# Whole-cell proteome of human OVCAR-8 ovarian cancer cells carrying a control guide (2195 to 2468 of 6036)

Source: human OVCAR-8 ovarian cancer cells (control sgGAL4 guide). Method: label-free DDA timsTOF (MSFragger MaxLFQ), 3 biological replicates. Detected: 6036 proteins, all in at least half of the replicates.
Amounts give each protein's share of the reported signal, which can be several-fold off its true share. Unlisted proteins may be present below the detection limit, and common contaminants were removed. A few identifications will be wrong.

2195. EEA1 Early endosome antigen 1 | 89 ppm
2196. RHOT2 Mitochondrial Rho GTPase 2 | 89 ppm
2197. PHF5A PHD finger-like domain-containing protein 5A | 89 ppm
2198. DHX30 ATP-dependent RNA helicase DHX30 | 89 ppm
2199. NDUFB6 NADH dehydrogenase [ubiquinone] 1 beta subcomplex subunit 6 | 89 ppm
2200. UBE2C Ubiquitin-conjugating enzyme E2 C | 89 ppm
2201. NEDD4L E3 ubiquitin-protein ligase NEDD4-like | 89 ppm
2202. PI4K2A Phosphatidylinositol 4-kinase type 2-alpha | 89 ppm
2203. DENR Density-regulated protein | 88 ppm
2204. GPSM1 G-protein-signaling modulator 1 | 88 ppm
2205. SRC Proto-oncogene tyrosine-protein kinase Src | 88 ppm
2206. QPRT Nicotinate-nucleotide pyrophosphorylase [carboxylating] | 88 ppm
2207. BLMH Bleomycin hydrolase | 88 ppm
2208. ELAVL2 ELAV-like protein 2 | 88 ppm
2209. CLASP1 CLIP-associating protein 1 | 88 ppm
2210. QKI KH domain-containing RNA-binding protein QKI | 88 ppm
2211. KRI1 Protein KRI1 homolog | 88 ppm
2212. LAS1L Ribosomal biogenesis protein LAS1L | 88 ppm
2213. AGPS Alkyldihydroxyacetonephosphate synthase, peroxisomal | 88 ppm
2214. CUEDC2 CUE domain-containing protein 2 | 88 ppm
2215. ATP5PF ATP synthase peripheral stalk subunit F6, mitochondrial | 88 ppm
2216. DHX16 Pre-mRNA-splicing factor ATP-dependent RNA helicase DHX16 | 88 ppm
2217. STX8 Syntaxin-8 | 88 ppm
2218. CNOT10 CCR4-NOT transcription complex subunit 10 | 88 ppm
2219. ATP6V0D1 V-type proton ATPase subunit d 1 | 88 ppm
2220. NUP214 Nuclear pore complex protein Nup214 | 88 ppm
2221. RIDA 2-iminobutanoate/2-iminopropanoate deaminase | 88 ppm
2222. RAI14 Ankycorbin | 88 ppm
2223. BICD2 Protein bicaudal D homolog 2 | 88 ppm
2224. ADA Adenosine deaminase | 88 ppm
2225. TMX3 Protein disulfide-isomerase TMX3 | 88 ppm
2226. TTI1 TELO2-interacting protein 1 homolog | 88 ppm
2227. ATXN2 Ataxin-2 | 87 ppm
2228. PRPF38A Pre-mRNA-splicing factor 38A | 87 ppm
2229. MTNAP1 Mitochondrial nucleoid-associated protein 1 | 87 ppm
2230. PDLIM4 PDZ and LIM domain protein 4 | 87 ppm
2231. MT-ATP8 ATP synthase F(0) complex subunit 8 | 87 ppm
2232. DNAH5 Dynein axonemal heavy chain 5 | 87 ppm
2233. DCTN3 Dynactin subunit 3 | 87 ppm
2234. RER1 Protein RER1 | 87 ppm
2235. AHCYL1 S-adenosylhomocysteine hydrolase-like protein 1 | 87 ppm
2236. UBR5 E3 ubiquitin-protein ligase UBR5 | 87 ppm
2237. USP39 Ubiquitin carboxyl-terminal hydrolase 39 | 87 ppm
2238. COASY Bifunctional coenzyme A synthase | 87 ppm
2239. SON Protein SON | 87 ppm
2240. EFHD2 EF-hand domain-containing protein D2 | 87 ppm
2241. ALDH1B1 Aldehyde dehydrogenase X, mitochondrial | 87 ppm
2242. FUNDC2 FUN14 domain-containing protein 2 | 87 ppm
2243. RELL1 RELT-like protein 1 | 87 ppm
2244. GLMN Glomulin | 86 ppm
2245. KRR1 KRR1 small subunit processome component homolog | 86 ppm
2246. MAN2A2 Alpha-mannosidase 2x | 86 ppm
2247. PYM1 Partner of Y14 and mago | 86 ppm
2248. ARHGEF10 Rho guanine nucleotide exchange factor 10 | 86 ppm
2249. UBE2H Ubiquitin-conjugating enzyme E2 H | 86 ppm
2250. STAT3 Signal transducer and activator of transcription 3 | 86 ppm
2251. PYCR3 Pyrroline-5-carboxylate reductase 3 | 86 ppm
2252. TPMT Thiopurine S-methyltransferase | 86 ppm
2253. HEATR3 HEAT repeat-containing protein 3 | 86 ppm
2254. MECR Enoyl-[acyl-carrier-protein] reductase, mitochondrial | 86 ppm
2255. FTH1 Ferritin heavy chain | 86 ppm
2256. SNX4 Sorting nexin-4 | 86 ppm
2257. ASAP1 Arf-GAP with SH3 domain, ANK repeat and PH domain-containing protein 1 | 86 ppm
2258. SLC2A1 Solute carrier family 2, facilitated glucose transporter member 1 | 86 ppm
2259. RIF1 Telomere-associated protein RIF1 | 86 ppm
2260. SMARCA4 SWI/SNF-related matrix-associated actin-dependent regulator of chromatin subfamily A member 4 | 86 ppm
2261. ATG9A Autophagy-related protein 9A | 86 ppm
2262. NDUFA6 NADH dehydrogenase [ubiquinone] 1 alpha subcomplex subunit 6 | 86 ppm
2263. NOP53 Ribosome biogenesis protein NOP53 | 86 ppm
2264. TRIO Triple functional domain protein | 86 ppm
2265. LSM6 U6 snRNA-associated Sm-like protein LSm6 | 86 ppm
2266. CPSF2 Cleavage and polyadenylation specificity factor subunit 2 | 86 ppm
2267. TRIP13 Pachytene checkpoint protein 2 homolog | 86 ppm
2268. CUL4B Cullin-4B | 86 ppm
2269. COPS6 COP9 signalosome complex subunit 6 | 85 ppm
2270. MCCC2 Methylcrotonoyl-CoA carboxylase beta chain, mitochondrial | 85 ppm
2271. TUSC3 Dolichyl-diphosphooligosaccharide--protein glycosyltransferase subunit TUSC3 | 85 ppm
2272. ATP6V1G1 V-type proton ATPase subunit G 1 | 85 ppm
2273. MIEN1 Migration and invasion enhancer 1 | 85 ppm
2274. MAPK14 Mitogen-activated protein kinase 14 | 85 ppm
2275. PON2 Serum paraoxonase/arylesterase 2 | 85 ppm
2276. THUMPD1 THUMP domain-containing protein 1 | 85 ppm
2277. PAAF1 Proteasomal ATPase-associated factor 1 | 85 ppm
2278. RALA Ras-related protein Ral-A | 85 ppm
2279. RBM34 RNA-binding protein 34 | 85 ppm
2280. INA Alpha-internexin | 85 ppm
2281. WDR36 WD repeat-containing protein 36 | 85 ppm
2282. POLB DNA polymerase beta | 85 ppm
2283. B3GAT3 Galactosylgalactosylxylosylprotein 3-beta-glucuronosyltransferase 3 | 85 ppm
2284. DNMBP Dynamin-binding protein | 85 ppm
2285. TRIP11 Thyroid receptor-interacting protein 11 | 85 ppm
2286. ITGA3 Integrin alpha-3 | 85 ppm
2287. SPCS3 Signal peptidase complex subunit 3 | 85 ppm
2288. PRRC2C Protein PRRC2C | 85 ppm
2289. MAGT1 Dolichyl-diphosphooligosaccharide--protein glycosyltransferase subunit MAGT1 | 85 ppm
2290. RBX1 E3 ubiquitin-protein ligase RBX1 | 85 ppm
2291. MRPL42 Large ribosomal subunit protein mL42 | 85 ppm
2292. GET4 Golgi to ER traffic protein 4 homolog | 85 ppm
2293. PES1 Pescadillo homolog | 85 ppm
2294. ADPRS ADP-ribosylhydrolase ARH3 | 85 ppm
2295. UBA5 Ubiquitin-like modifier-activating enzyme 5 | 85 ppm
2296. RPS6KA1 Ribosomal protein S6 kinase alpha-1 | 85 ppm
2297. PUM1 Pumilio homolog 1 | 85 ppm
2298. YTHDF2 YTH domain-containing family protein 2 | 85 ppm
2299. HINT2 Adenosine 5'-monophosphoramidase HINT2 | 85 ppm
2300. PPIG Peptidyl-prolyl cis-trans isomerase G | 85 ppm
2301. PNPO Pyridoxine-5'-phosphate oxidase | 85 ppm
2302. CBFB Core-binding factor subunit beta | 85 ppm
2303. DPP9 Dipeptidyl peptidase 9 | 85 ppm
2304. UBE2Z Ubiquitin-conjugating enzyme E2 Z | 84 ppm
2305. HNRNPH2 Heterogeneous nuclear ribonucleoprotein H2 | 84 ppm
2306. CERT1 Ceramide transfer protein | 84 ppm
2307. SCAMP1 Secretory carrier-associated membrane protein 1 | 84 ppm
2308. CPPED1 Serine/threonine-protein phosphatase CPPED1 | 84 ppm
2309. DMAC1 Distal membrane-arm assembly complex protein 1 | 84 ppm
2310. AP1S1 AP-1 complex subunit sigma-1A | 84 ppm
2311. SAP30BP SAP30-binding protein | 84 ppm
2312. CLPX ATP-dependent clpX-like chaperone, mitochondrial | 84 ppm
2313. LRRC14 Leucine-rich repeat-containing protein 14 | 84 ppm
2314. GATD3B Putative glutamine amidotransferase-like class 1 domain-containing protein 3B, mitochondrial | 84 ppm
2315. HOMER1 Homer protein homolog 1 | 84 ppm
2316. AGL Glycogen debranching enzyme | 84 ppm
2317. SPPL2A Signal peptide peptidase-like 2A | 84 ppm
2318. NDUFA5 NADH dehydrogenase [ubiquinone] 1 alpha subcomplex subunit 5 | 84 ppm
2319. RRP1B Ribosomal RNA processing protein 1 homolog B | 84 ppm
2320. WWC1 Protein KIBRA | 84 ppm
2321. SPART Spartin | 84 ppm
2322. RP2 Protein XRP2 | 84 ppm
2323. PRRC1 Protein PRRC1 | 84 ppm
2324. CTBP1 C-terminal-binding protein 1 | 84 ppm
2325. NRAS GTPase NRas | 84 ppm
2326. COA3 Cytochrome c oxidase assembly factor 3 homolog, mitochondrial | 84 ppm
2327. SHMT1 Serine hydroxymethyltransferase, cytosolic | 84 ppm
2328. UTP18 U3 small nucleolar RNA-associated protein 18 homolog | 84 ppm
2329. PTRH2 Peptidyl-tRNA hydrolase 2, mitochondrial | 84 ppm
2330. BCAM Basal cell adhesion molecule | 84 ppm
2331. SLTM SAFB-like transcription modulator | 84 ppm
2332. MAN2B1 Lysosomal alpha-mannosidase | 83 ppm
2333. BLVRA Biliverdin reductase A | 83 ppm
2334. VTI1A Vesicle transport through interaction with t-SNAREs homolog 1A | 83 ppm
2335. OPTN Optineurin | 83 ppm
2336. SUPV3L1 ATP-dependent RNA helicase SUPV3L1, mitochondrial | 83 ppm
2337. SLC39A7 Zinc transporter SLC39A7 | 83 ppm
2338. WRNIP1 ATPase WRNIP1 | 83 ppm
2339. DPM1 Dolichol-phosphate mannosyltransferase subunit 1 | 83 ppm
2340. DUSP9 Dual specificity protein phosphatase 9 | 83 ppm, seen in 2 of 3
2341. CHMP1B Charged multivesicular body protein 1b | 83 ppm
2342. CWC15 Spliceosome-associated protein CWC15 homolog | 83 ppm
2343. TMEM126A Transmembrane protein 126A | 83 ppm
2344. TRIM33 E3 ubiquitin-protein ligase TRIM33 | 83 ppm
2345. TMCO1 Calcium load-activated calcium channel | 83 ppm
2346. NLRP10 NACHT, LRR and PYD domains-containing protein 10 | 83 ppm
2347. ATP6V1C1 V-type proton ATPase subunit C 1 | 83 ppm
2348. DHCR24 Delta(24)-sterol reductase | 83 ppm
2349. CDH2 Cadherin-2 | 83 ppm
2350. MBD3 Methyl-CpG-binding domain protein 3 | 83 ppm
2351. M6PR Cation-dependent mannose-6-phosphate receptor | 83 ppm
2352. TBCC Tubulin-specific chaperone C | 83 ppm
2353. LAMTOR3 Ragulator complex protein LAMTOR3 | 83 ppm
2354. TXNDC9 Thioredoxin domain-containing protein 9 | 83 ppm
2355. MGST3 Glutathione S-transferase 3, mitochondrial | 82 ppm
2356. SPATS2L SPATS2-like protein | 82 ppm
2357. DLGAP5 Disks large-associated protein 5 | 82 ppm
2358. HCCS Holocytochrome c-type synthase | 82 ppm
2359. TBCD Tubulin-specific chaperone D | 82 ppm
2360. TDRD3 Tudor domain-containing protein 3 | 82 ppm
2361. TPX2 Targeting protein for Xklp2 | 82 ppm
2362. TOMM5 Mitochondrial import receptor subunit TOM5 homolog | 82 ppm
2363. NUDT9 ADP-ribose pyrophosphatase, mitochondrial | 82 ppm
2364. CRIP1 Cysteine-rich protein 1 | 82 ppm
2365. LRRC47 Leucine-rich repeat-containing protein 47 | 82 ppm
2366. TK1 Thymidine kinase, cytosolic | 82 ppm
2367. PRKACA cAMP-dependent protein kinase catalytic subunit alpha | 82 ppm
2368. CSTF1 Cleavage stimulation factor subunit 1 | 82 ppm
2369. JUND Transcription factor JunD | 82 ppm
2370. MON2 Protein MON2 homolog | 82 ppm
2371. FAH Fumarylacetoacetase | 82 ppm
2372. TRAPPC9 Trafficking protein particle complex subunit 9 | 82 ppm
2373. TRAPPC3 Trafficking protein particle complex subunit 3 | 82 ppm
2374. PLRG1 Pleiotropic regulator 1 | 82 ppm
2375. DLGAP4 Disks large-associated protein 4 | 82 ppm
2376. ANKLE2 Ankyrin repeat and LEM domain-containing protein 2 | 82 ppm
2377. TMED5 Transmembrane emp24 domain-containing protein 5 | 82 ppm
2378. PAIP1 Polyadenylate-binding protein-interacting protein 1 | 82 ppm
2379. YIF1A Protein YIF1A | 81 ppm
2380. RAD21 Double-strand-break repair protein rad21 homolog | 81 ppm
2381. THOP1 Thimet oligopeptidase | 81 ppm
2382. EPB41L3 Band 4.1-like protein 3 | 81 ppm
2383. OCIAD1 OCIA domain-containing protein 1 | 81 ppm
2384. COMMD3 COMM domain-containing protein 3 | 81 ppm
2385. MIX23 Protein MIX23 | 81 ppm
2386. VPS52 Vacuolar protein sorting-associated protein 52 homolog | 81 ppm
2387. DCUN1D5 DCN1-like protein 5 | 81 ppm
2388. LRRC20 Leucine-rich repeat-containing protein 20 | 81 ppm
2389. SLC38A2 Sodium-coupled neutral amino acid symporter 2 | 81 ppm
2390. NUP43 Nucleoporin Nup43 | 81 ppm
2391. HPF1 Histone PARylation factor 1 | 81 ppm
2392. UTP14A U3 small nucleolar RNA-associated protein 14 homolog A | 81 ppm
2393. ARHGEF17 Rho guanine nucleotide exchange factor 17 | 81 ppm
2394. TUBGCP3 Gamma-tubulin complex component 3 | 81 ppm
2395. MRPS28 Small ribosomal subunit protein bS1m | 81 ppm
2396. GTF2B Transcription initiation factor IIB | 81 ppm
2397. RFC1 Replication factor C subunit 1 | 81 ppm
2398. KAT7 Histone acetyltransferase KAT7 | 81 ppm
2399. PELO Protein pelota homolog | 81 ppm
2400. CAB39 Calcium-binding protein 39 | 81 ppm
2401. AKT1S1 Proline-rich AKT1 substrate 1 | 81 ppm
2402. CHERP Calcium homeostasis endoplasmic reticulum protein | 81 ppm
2403. TRUB1 Pseudouridylate synthase TRUB1 | 81 ppm
2404. SWAP70 Switch-associated protein 70 | 80 ppm
2405. PKN2 Serine/threonine-protein kinase N2 | 80 ppm
2406. SYMPK Symplekin | 80 ppm
2407. RAB3GAP1 Rab3 GTPase-activating protein catalytic subunit | 80 ppm
2408. WDR74 WD repeat-containing protein 74 | 80 ppm
2409. MRPL1 Large ribosomal subunit protein uL1m | 80 ppm
2410. EXOC4 Exocyst complex component 4 | 80 ppm
2411. BCAT2 Branched-chain-amino-acid aminotransferase, mitochondrial | 80 ppm
2412. NUP35 Nucleoporin NUP35 | 80 ppm
2413. TAF5 Transcription initiation factor TFIID subunit 5 | 80 ppm
2414. VCPIP1 Deubiquitinating protein VCPIP1 | 80 ppm
2415. FKBP5 Peptidyl-prolyl cis-trans isomerase FKBP5 | 80 ppm
2416. MESD LRP chaperone MESD | 80 ppm
2417. GATAD2B Transcriptional repressor p66-beta | 80 ppm
2418. EXOSC7 Exosome complex component RRP42 | 80 ppm
2419. ZNRD2 Protein ZNRD2 | 80 ppm
2420. AP3M1 AP-3 complex subunit mu-1 | 80 ppm
2421. HEXIM1 Protein HEXIM1 | 80 ppm
2422. POGLUT3 Protein O-glucosyltransferase 3 | 80 ppm
2423. ARL6IP5 PRA1 family protein 3 | 79 ppm
2424. TRMT6 tRNA (adenine(58)-N(1))-methyltransferase non-catalytic subunit TRM6 | 79 ppm
2425. PLK1 Serine/threonine-protein kinase PLK1 | 79 ppm
2426. FAM114A1 Protein NOXP20 | 79 ppm
2427. MVD Diphosphomevalonate decarboxylase | 79 ppm
2428. MAP4K4 Mitogen-activated protein kinase kinase kinase kinase 4 | 79 ppm
2429. BUD31 Protein BUD31 homolog | 79 ppm
2430. CDK4 Cyclin-dependent kinase 4 | 79 ppm
2431. MRPS31 Small ribosomal subunit protein mS31 | 79 ppm
2432. ARFIP1 Arfaptin-1 | 79 ppm
2433. CTSA Lysosomal protective protein | 79 ppm
2434. NDUFV2 NADH dehydrogenase [ubiquinone] flavoprotein 2, mitochondrial | 79 ppm
2435. ERCC5 DNA excision repair protein ERCC-5 | 79 ppm
2436. PWP2 Periodic tryptophan protein 2 homolog | 79 ppm
2437. UBL4A Ubiquitin-like protein 4A | 79 ppm
2438. MTPAP Poly(A) RNA polymerase, mitochondrial | 79 ppm
2439. STAU1 Double-stranded RNA-binding protein Staufen homolog 1 | 79 ppm
2440. FKBP15 FK506-binding protein 15 | 79 ppm
2441. DTD1 D-aminoacyl-tRNA deacylase 1 | 79 ppm
2442. NECTIN2 Nectin-2 | 79 ppm
2443. ENAH Protein enabled homolog | 79 ppm
2444. PSMG4 Proteasome assembly chaperone 4 | 79 ppm
2445. GTPBP1 GTP-binding protein 1 | 79 ppm
2446. TMEM245 Transmembrane protein 245 | 79 ppm
2447. TBC1D24 TBC1 domain family member 24 | 79 ppm
2448. CEP290 Centrosomal protein of 290 kDa | 79 ppm
2449. NPC1 NPC intracellular cholesterol transporter 1 | 79 ppm
2450. TRMT61A tRNA (adenine(58)-N(1))-methyltransferase catalytic subunit TRMT61A | 78 ppm
2451. PMPCB Mitochondrial-processing peptidase subunit beta | 78 ppm
2452. EXOC6B Exocyst complex component 6B | 78 ppm
2453. EHBP1 EH domain-binding protein 1 | 78 ppm
2454. CHP1 Calcineurin B homologous protein 1 | 78 ppm
2455. PPM1F Protein phosphatase 1F | 78 ppm
2456. AKAP8 A-kinase anchor protein 8 | 78 ppm
2457. NDUFB11 NADH dehydrogenase [ubiquinone] 1 beta subcomplex subunit 11, mitochondrial | 78 ppm
2458. ENPP4 Bis(5'-adenosyl)-triphosphatase ENPP4 | 78 ppm
2459. NELFE Negative elongation factor E | 78 ppm
2460. AP3D1 AP-3 complex subunit delta-1 | 78 ppm
2461. TMEM68 DGAT1/2-independent enzyme synthesizing storage lipids | 78 ppm
2462. USP9X Ubiquitin carboxyl-terminal hydrolase 9X | 78 ppm
2463. ITGB2 Integrin beta-2 | 78 ppm
2464. KDM3B Lysine-specific demethylase 3B | 78 ppm
2465. ERI3 ERI1 exoribonuclease 3 | 78 ppm
2466. EXOSC2 Exosome complex component RRP4 | 78 ppm
2467. DERL1 Derlin-1 | 78 ppm
2468. TIMM23 Mitochondrial import inner membrane translocase subunit Tim23 | 78 ppm